Mus musculus Aimp1 (Aminoacyl tRNA synthase complex-interacting multifunctional protein 1) (entries 1 to 232 of 464)

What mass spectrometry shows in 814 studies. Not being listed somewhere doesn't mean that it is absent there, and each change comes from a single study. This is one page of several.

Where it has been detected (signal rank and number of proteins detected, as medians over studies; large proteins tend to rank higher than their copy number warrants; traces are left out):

* splenic CD4+ T cells; rank 53 of 1700 (1 study)
* CGR8 cells; rank 230 of 6000 (1 study)
* E0771 cells; rank 340 of 6000 (1 study)
* RIL-175 cells; rank 220 of 1900 (1 study)
* B16-F10 cells; rank 460 of 7400 (1 study)
* Renca cells; rank 170 of 920 (1 study)
* spermatocytes; rank 500 of 7000 (1 study)
* BV-2 cells; rank 470 of 6000 (5 studies, 210 to 680)
* pancreatic cancer organoids; rank 440 of 5100 (1 study)
* small cell lung cancer cells; rank 480 of 5700 (1 study)
* mini-oocytes; rank 500 of 6000 (1 study)
* Ba/F3 cells; rank 460 of 4900 (3 studies, 460 to 640)
* kidney medullary cells; rank 430 of 4200 (1 study)
* dorsal root ganglion; rank 590 of 7900 (3 studies, 560 to 1200)
* pancreas; rank 470 of 4800 (4 studies, 370 to 660)
* lung fibroblasts; rank 560 of 7100 (1 study)
* lung adenocarcinoma cells; rank 500 of 5500 (1 study)
* colonic mucus; rank 270 of 1500 (1 study)
* MPC3 cells; rank 350 of 2500 (1 study)
* rectus femoris muscle; rank 360 of 2700 (1 study)
* neuroblastoma tumor; rank 650 of 8200 (2 studies, 590 to 700)
* LLC cells; rank 540 of 5500 (1 study)
* spermatogonia; rank 560 of 5900 (2 studies, 460 to 660)
* Hepa 1-6 cells; rank 570 of 6100 (2 studies, 490 to 660)
* lymph node T cells; rank 610 of 7000 (1 study)
* NSC-34 cells; rank 580 of 6300 (1 study)
* hepatoma cells; rank 680 of 8600 (1 study)
* embryo head; rank 630 of 7400 (1 study)
* blood progenitor cells; rank 670 of 8300 (1 study)
* LM3 cells; rank 570 of 5800 (1 study)
* spinal cord neural stem cells; rank 550 of 5400 (1 study)
* cardiac outflow tract; rank 590 of 6200 (1 study)
* pluripotent stem cells; rank 640 of 7000 (1 study)
* Pfa1 cells; rank 490 of 4100 (1 study)
* cytotoxic T cells; rank 620 of 6600 (5 studies, 360 to 700)
* CD8+ T cells; rank 620 of 6500 (15 studies, middle half 540 to 880)
* retinal progenitor cells; rank 540 of 4700 (1 study)
* NCU10K cells; rank 470 of 3600 (1 study)
* Neuro-2a cells; rank 580 of 5200 (4 studies, 390 to 880)
* activated splenocytes; rank 570 of 5000 (1 study)
* KPK cells; rank 500 of 3700 (1 study)
* MutuDC cells; rank 670 of 6400 (1 study)
* cancer-associated fibroblasts; rank 620 of 5500 (1 study)
* hematopoietic progenitor cells; rank 680 of 6600 (1 study)
* ML-1 cells; rank 700 of 7000 (1 study)
* CT26 cells; rank 390 of 2100 (1 study)
* gastruloids; rank 600 of 5000 (1 study)
* embryonic fibroblasts; rank 610 of 4800 (26 studies, middle half 510 to 760)
* somites; rank 760 of 7500 (1 study)
* posterior presomitic mesoderm; rank 760 of 7400 (1 study)
* KP-1 cells; rank 540 of 3600 (1 study)
* skin fibroblasts; rank 660 of 5400 (1 study)
* iKras PDAC cells; rank 650 of 5100 (1 study)
* C2C12 cells; rank 710 of 6100 (2 studies, 660 to 760)
* oocytes; rank 420 of 2000 (7 studies, 290 to 1400)
* embryonic stem cells; rank 650 of 4900 (26 studies, middle half 510 to 810)
* B16 cells; rank 690 of 5600 (1 study)
* thymus; rank 820 of 7800 (3 studies, 580 to 1300)
* neocortex; rank 670 of 5100 (1 study)
* BMA3.1A7 cells; rank 690 of 5500 (1 study)
* intestine; rank 730 of 6000 (4 studies, 620 to 1500)
* pericytes; rank 660 of 5000 (1 study)
* reticulocytes; rank 420 of 2000 (1 study)
* NIH-3T3 cells; rank 620 of 4300 (9 studies, middle half 460 to 860)
* mIMCD-3 cells; rank 680 of 5100 (2 studies, 420 to 940)
* anterior presomitic mesoderm; rank 830 of 7500 (1 study)
* preCFU-E bone marrow progenitors; rank 640 of 4400 (1 study)
* RAW264.7 cells; rank 670 of 4900 (5 studies, 430 to 940)
* small intestine; rank 750 of 6000 (2 studies, 680 to 820)
* submandibular gland; rank 600 of 3900 (1 study)
* reprogrammed hepatocytes; rank 600 of 3800 (1 study)
* full-grown oocytes; rank 550 of 3200 (2 studies, 470 to 630)
* peritoneal macrophages; rank 800 of 6800 (1 study)
* lens; rank 550 of 3100 (2 studies, 490 to 620)
* cortical projection neurons; rank 380 of 1400 (1 study)
* immortalized bone marrow-derived macrophages; rank 680 of 4400 (5 studies, 620 to 1000)
* osteoclasts; rank 600 of 3400 (1 study)
* colon epithelium (Mus musculus with Citrobacter rodentium); rank 810 of 6300 (1 study)
* lineage-negative bone marrow cells; rank 650 of 4000 (1 study)
* head; rank 790 of 5800 (1 study)
* Hoxb8 progenitor cells; rank 720 of 4800 (1 study)
* intestinal organoids; rank 710 of 4600 (3 studies, 590 to 870)
* large intestine; rank 890 of 7300 (1 study)
* Pfa1 embryonic fibroblasts; rank 460 of 1900 (1 study)
* sublingual gland; rank 650 of 3900 (1 study)
* muscle; rank 620 of 3500 (3 studies, 450 to 1000)
* AML12 cells; rank 670 of 4100 (3 studies, 560 to 940)
* pancreatic cancer cells; rank 890 of 7100 (1 study)
* fibroblasts; rank 850 of 6400 (2 studies, 680 to 1000)
* neural stem cells; rank 640 of 3600 (4 studies, 590 to 740)
* pancreatic epithelial cells; rank 780 of 5400 (1 study)
* natural killer cells; rank 730 of 4600 (2 studies, 440 to 1000)
* lung tumor; rank 770 of 5000 (2 studies, 700 to 840)
* muscle satellite cells; rank 570 of 2700 (1 study)
* renal proximal tubule cells; rank 500 of 2000 (1 study)
* embryonic cerebral cortex; rank 870 of 6200 (2 studies, 790 to 940)
* MEF cells; rank 800 of 5100 (1 study)
* immortalized macrophages; rank 670 of 3400 (2 studies, 530 to 800)
* N9 microglia; rank 910 of 6300 (1 study)
* round spermatids; rank 890 of 6100 (2 studies, 810 to 980)
* T cells; rank 900 of 6100 (3 studies, 870 to 1100)
* activated T cells; rank 550 of 2300 (1 study)
* lacrimal gland; rank 440 of 1500 (1 study)
* left atrium; rank 840 of 5300 (2 studies, 760 to 930)
* cortico-hippocampal neurons; rank 720 of 3800 (1 study)
* IMG microglial cells; rank 1000 of 7700 (2 studies, 810 to 1200)
* CD4+ T cells; rank 920 of 6100 (9 studies, middle half 840 to 1000)
* muscle stem cells; rank 900 of 5900 (2 studies, 740 to 1100)
* spleen T cells; rank 680 of 3300 (1 study)
* jejunum; rank 880 of 5400 (3 studies, 330 to 1000)
* MIN6 cells; rank 890 of 5600 (2 studies, 680 to 1100)
* lens fiber cells; rank 570 of 2300 (1 study)
* cultured microglia; rank 1000 of 7000 (1 study)
* J774A.1 cells; rank 920 of 5900 (1 study)
* neural progenitor cells; rank 810 of 4600 (2 studies, 530 to 1100)
* GT1-7 cells; rank 730 of 3700 (1 study)
* mast cells; rank 980 of 6600 (1 study)
* CLU177 cells; rank 780 of 4100 (1 study)
* intestinal crypts; rank 750 of 3800 (2 studies, 650 to 860)
* spleen; rank 980 of 6300 (12 studies, middle half 880 to 1400)
* prostate; rank 680 of 3100 (2 studies, 580 to 790)
* blastocyst; rank 800 of 4200 (5 studies, 530 to 1700)
* oocytes and preimplantation embryos; rank 640 of 2600 (1 study)
* EpH4 cells; rank 530 of 1800 (1 study)
* Paneth cells (Mus musculus with Salmonella enterica); rank 850 of 4600 (1 study)
* blood myeloid cells; rank 970 of 6000 (1 study)
* preMegE bone marrow progenitors; rank 820 of 4200 (1 study)
* activated B cells; rank 1100 of 7800 (2 studies, 720 to 1500)
* germinal vesicle oocytes; rank 780 of 3800 (2 studies, 770 to 800)
* 3T3-L1 adipocytes; rank 700 of 3000 (1 study)
* skeletal muscle; rank 750 of 3500 (14 studies, middle half 690 to 830)
* thoracic aorta; rank 1100 of 7900 (1 study)
* inhibitory forebrain neurons; rank 790 of 3800 (1 study)
* tibialis anterior muscle; rank 570 of 2000 (3 studies, 460 to 950)
* stomach; rank 1100 of 7700 (3 studies, 800 to 1300)
* left ventricle; rank 890 of 4700 (6 studies, 660 to 1500)
* pancreatic islets; rank 990 of 5700 (6 studies, 530 to 1800)
* intestinal epithelial cells; rank 1100 of 7300 (1 study)
* ovary; rank 1100 of 6900 (2 studies, 930 to 1200)
* Y1 cells; rank 760 of 3400 (1 study)
* bone marrow pro/pre-B cells; rank 850 of 4200 (1 study)
* testis; rank 980 of 5500 (8 studies, middle half 870 to 1100)
* gastrocnemius muscle; rank 730 of 3100 (6 studies, 620 to 1000)
* extensor digitorum longus muscle; rank 770 of 3400 (2 studies, 420 to 1100)
* leukemia stem cells; rank 1000 of 6100 (2 studies, 760 to 1300)
* AML cells; rank 990 of 5600 (1 study)
* primary hepatocytes; rank 930 of 4900 (2 studies, 640 to 1200)
* flexor digitorum brevis muscle; rank 540 of 1700 (1 study)
* C2C12 myoblasts; rank 550 of 1700 (1 study)
* bEnd.3 cells; rank 980 of 5300 (2 studies, 850 to 1100)
* right ventricle; rank 930 of 4800 (4 studies, 740 to 1800)
* RAW264.7 cells (Mus musculus with Streptococcus suis); rank 720 of 2800 (1 study)
* induced regulatory T cells; rank 830 of 3800 (1 study)
* primary myoblasts; rank 970 of 5000 (2 studies, 750 to 1200)
* paw skin; rank 1100 of 6900 (2 studies, 1100 to 1200)
* Paneth cells; rank 920 of 4600 (1 study)
* spinal cord macrophages; rank 1200 of 8400 (1 study)
* cecum; rank 890 of 4200 (1 study)
* peritoneal exudate cells; rank 940 of 4700 (1 study)
* mammary tumor cells; rank 730 of 2800 (2 studies, 520 to 940)
* cortical neurons; rank 970 of 4900 (9 studies, middle half 860 to 1100)
* calvarial osteoblasts; rank 970 of 4800 (1 study)
* tenocytes; rank 1100 of 6200 (1 study)
* hippocampal CA pyramidal cell layer; rank 860 of 3800 (1 study)
* colon epithelial cells; rank 960 of 4700 (5 studies, 580 to 1700)
* embryo; rank 1000 of 5400 (2 studies, 690 to 1400)
* aortic root; rank 700 of 2400 (1 study)
* fetal liver HSPCs; rank 870 of 3800 (1 study)
* neural retina; rank 1100 of 6200 (2 studies, 810 to 1400)
* cardiac endothelial cells; rank 660 of 2100 (1 study)
* Hoxb8-derived macrophages; rank 1000 of 5100 (2 studies, 950 to 1100)
* forebrain excitatory neurons; rank 980 of 4700 (1 study)
* pre-B cells; rank 780 of 3000 (2 studies, 610 to 960)
* cortical neurons (Mus musculus with West Nile virus); rank 1000 of 4800 (1 study)
* midbrain; rank 1000 of 5100 (1 study)
* glomerulus; rank 1100 of 6100 (3 studies, 800 to 2400)
* kidney glomerulus; rank 1400 of 8800 (1 study)
* Th17 cells; rank 1000 of 4600 (2 studies, 750 to 1200)
* diaphragm; rank 1200 of 6100 (1 study)
* colon crypt stem cells; rank 590 of 1600 (1 study)
* muscle-tendon junction; rank 870 of 3400 (1 study)
* 2-cell embryo; rank 650 of 1800 (2 studies, 520 to 770)
* TtT/GF cells; rank 670 of 2000 (1 study)
* bone marrow; rank 1000 of 4400 (4 studies, 630 to 1400)
* cultured hippocampal neurons; rank 1000 of 4400 (1 study)
* cortical cultures; rank 790 of 2700 (2 studies, 290 to 1300)
* primary neurons; rank 1500 of 9200 (1 study)
* lung tumor-derived cells; rank 660 of 1800 (1 study)
* quadriceps muscle; rank 870 of 3100 (3 studies, 730 to 1800)
* gonadal adipose tissue; rank 1200 of 6400 (1 study)
* bone marrow-derived macrophages; rank 930 of 3600 (13 studies, middle half 830 to 1000)
* B cells; rank 1200 of 6000 (3 studies, 590 to 1600)
* C2C12 myotubes; rank 960 of 3700 (4 studies, 800 to 1300)
* LSK hematopoietic stem and progenitor cells; rank 620 of 1500 (1 study)
* morula; rank 790 of 2400 (4 studies, 590 to 1400)
* lymph node fibroblastic reticular cells; rank 840 of 2800 (1 study)
* 1-cell embryo; rank 720 of 2000 (2 studies, 630 to 810)
* bone marrow-derived dendritic cells (Mus musculus with Murine coronavirus); rank 820 of 2600 (1 study)
* visceral adipose tissue; rank 1300 of 6300 (2 studies, 1200 to 1400)
* heart left ventricle; rank 820 of 2500 (6 studies, 500 to 1800)
* gonadal white adipocytes; rank 1400 of 7600 (1 study)
* γδT17 cells; rank 1300 of 6100 (1 study)
* tail tendon; rank 790 of 2300 (1 study)
* heart; rank 990 of 3700 (32 studies, middle half 750 to 1400)
* back skin; rank 980 of 3600 (1 study)
* right atrium; rank 1200 of 5500 (2 studies, 850 to 1600)
* macrophages; rank 1200 of 5500 (2 studies, 1000 to 1400)
* ileum; rank 1000 of 3800 (2 studies, 320 to 1800)
* hippocampal neurons; rank 1400 of 7300 (2 studies, 1400 to 1500)
* forebrain; rank 1500 of 7600 (1 study)
* podocytes; rank 1300 of 5500 (2 studies, 690 to 1800)
* soleus muscle; rank 1100 of 4200 (7 studies, 520 to 1500)
* subcutaneous white adipose tissue; rank 1300 of 6100 (3 studies, 860 to 2500)
* glomeruli; rank 1700 of 9700 (1 study)
* 4-cell embryo; rank 780 of 2000 (3 studies, 470 to 1500)
* liver; rank 1200 of 4800 (91 studies, middle half 1000 to 1400)
* spleen B cells; rank 1300 of 5900 (2 studies, 1300 to 1400)
* MII oocytes; rank 1100 of 3800 (4 studies, 400 to 2000)
* preosteoclasts; rank 1300 of 5600 (1 study)
* cortical astrocytes; rank 1400 of 6500 (1 study)
* spinal cord stem cell cultures; rank 1200 of 4900 (1 study)
* marginal zone B cells; rank 1200 of 4900 (1 study)
* splenic marginal zone B cells; rank 1200 of 4900 (1 study)
* cortical cultures (Mus musculus with Human alphaherpesvirus 1); rank 1100 of 4100 (1 study)
* Hoxb8-FL cells; rank 910 of 2600 (1 study)
* MH22a cells; rank 1400 of 6300 (1 study)
* hepatocellular carcinoma tumor; rank 600 of 1100 (1 study)
* retina; rank 1100 of 3800 (14 studies, middle half 870 to 1500)
* synovial fluid cells; rank 1000 of 3100 (1 study)
* T-cell blasts; rank 1200 of 4100 (1 study)
* epididymal white adipose tissue; rank 1300 of 4800 (5 studies, 740 to 1400)
* peritoneal mast cells; rank 1200 of 4700 (1 study)